Actin-binding protein IPP (IPP), Homo sapiens [Q9Y573]

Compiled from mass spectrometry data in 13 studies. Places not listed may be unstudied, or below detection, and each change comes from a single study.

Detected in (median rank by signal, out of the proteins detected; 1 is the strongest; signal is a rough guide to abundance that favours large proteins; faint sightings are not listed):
* Huh7 cells  #6500 of 11000 (1 study)
* HCT116 cells  #6700 of 9700 (2 studies, 5900 to 7500)

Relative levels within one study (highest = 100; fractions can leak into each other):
* T47D cells 100, HCC1419 cells 84, MCF7 cells 79, MDA-MB-157 cells 78, down to SUM149PT cells 52

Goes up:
* human HEK293T cells | MLN4924 (2 µM, 24 h) vs DMSO | 1.8-fold (n=3)
* proliferative early-passage human IMR90 lung fibroblasts | Inflachromene (5 days) vs untreated | quantified only in Inflachromene (n=3)
* human IMR90 lung fibroblasts | replicative senescence vs proliferative cells | 1.5-fold (n=4)
* H9 human embryonic stem cells differentiating into induced neurons by NGN2 induction | day 2 vs day 0 of neuronal differentiation | 1.5-fold (n=2)
* H9 human embryonic stem cells differentiating into induced neurons by NGN2 induction | day 4 vs day 0 of neuronal differentiation | 1.4-fold (n=2)
* H9 human embryonic stem cells differentiating into induced neurons by NGN2 induction | day 10 vs day 0 of neuronal differentiation | 1.3-fold (n=2)
* H9 human embryonic stem cells differentiating into induced neurons by NGN2 induction | day 12 vs day 0 of neuronal differentiation | 1.3-fold (n=2)
* human induced pluripotent stem cells 201B7 vs human dermal fibroblasts HDF1388 in culture | iPSC 201B7 vs parental dermal fibroblasts | quantified only in iPSC (n=3)

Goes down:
* human A549 cells | influenza A virus infection (18 h) vs mock | 1.6-fold (n=3)
* human Calu-3 lung adenocarcinoma cells | alpha variant SARS-CoV-2 (7 days) vs not infected | 1.4-fold (n=3)
* human HCT-116 colon cancer cells | CB039 (24 h) vs DMSO | 1.5-fold (n=4)
* human HEK cells with inducible His-tagged AFG3L2 | doxycycline-induced AFG3L2 E408Q vs uninduced (DMSO) | 1.6-fold (n=5)
* human HEK cells with inducible His-tagged SPG7 | doxycycline-induced SPG7 E409Q vs uninduced (DMSO) | 1.9-fold (n=5)
* human PANC-1 pancreatic cancer cells | PRLX-93936 (500 nM, 10 h) vs DMSO | 1.7-fold (n=3)

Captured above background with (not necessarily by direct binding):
* anti-FLAG pull-downs from human HCT116 colon cancer cells | FLAG-MAPK1 pull-down vs empty vector pull-down | 7.5-fold (n=6)
* anti-GFP pull-downs from human HEK293 cells | GFP-NRBP1 pull-down vs wild-type cells (no GFP), both treated with 0.5 M sorbitol for 30 min | 2.7-fold (n=5, technical repeats)
* anti-FLAG pull-downs from human HKE3 colon cancer cells | FLAG-MAPK1 pull-down vs empty vector pull-down | 3.7-fold (n=6)